Title: RAN (GTP-binding nuclear protein Ran) in Equus caballus

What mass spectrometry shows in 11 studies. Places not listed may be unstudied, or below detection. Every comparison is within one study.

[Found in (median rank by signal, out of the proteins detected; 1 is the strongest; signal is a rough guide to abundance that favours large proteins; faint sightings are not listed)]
superficial digital flexor tendon [#120 of 4600 (1 study)]
common digital extensor tendon [#140 of 3800 (1 study)]
endometrium [#100 of 2000 (1 study)]
articular cartilage [#130 of 3000 (1 study)]
deep digital flexor tendon [#160 of 3900 (1 study)]
yolk sac fluid [#160 of 660 (1 study)]
left atrium [#350 of 3100 (3 studies, 240 to 940)]
myofibroblasts [#450 of 3200 (1 study)]
uterine fluid [#150 of 360 (1 study)]
left ventricle [#530 of 3600 (2 studies, 240 to 820)]
right atrium [#550 of 3900 (2 studies, 220 to 880)]
synovial fluid [#260 of 670 (1 study)]
seminal plasma [#280 of 550 (1 study)]
dental pulp [#380 of 880 (1 study)]
right ventricle [#880 of 4600 (1 study)]